LPS-assembly protein LptD (lptD), Pseudomonas aeruginosa

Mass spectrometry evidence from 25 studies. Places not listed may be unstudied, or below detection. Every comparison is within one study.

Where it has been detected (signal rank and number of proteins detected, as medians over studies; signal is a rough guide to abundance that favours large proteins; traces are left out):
• cultured cells (Pseudomonas aeruginosa with Pseudomonas phage WCHPA-P1)	#180 of 3400 (1 study)
• pellicle biofilm	#200 of 1800 (1 study)
• cultured cells	#330 of 2600 (20 studies, middle half 180 to 540)
• intracellular in epithelial cells (Pseudomonas aeruginosa with Homo sapiens)	#700 of 4200 (1 study)
• cultured cells (Pseudomonas aeruginosa with Pseudomonas phage phiKZ)	#760 of 3000 (2 studies, 160 to 1400)

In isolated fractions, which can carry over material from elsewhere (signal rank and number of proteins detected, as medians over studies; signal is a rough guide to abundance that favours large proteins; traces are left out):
• cultured cells, membranes	#10 of 430 (1 study)
• cultured cells, outer membrane	#22 of 490 (1 study)
• cultured cells, extracellular vesicles	#240 of 1500 (2 studies, 18 to 460)

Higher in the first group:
• carbenicillin (4 h) vs untreated 4 h control [Pseudomonas aeruginosa clinical isolate LESB58 grown in cation-adjusted Mueller-Hinton broth]: 1.9× (n=4)

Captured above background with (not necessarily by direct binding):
• CyC32yne probe pull-down vs DMSO control pull-down [total lysate of Pseudomonas aeruginosa PAO1]: 8.1× (n=3)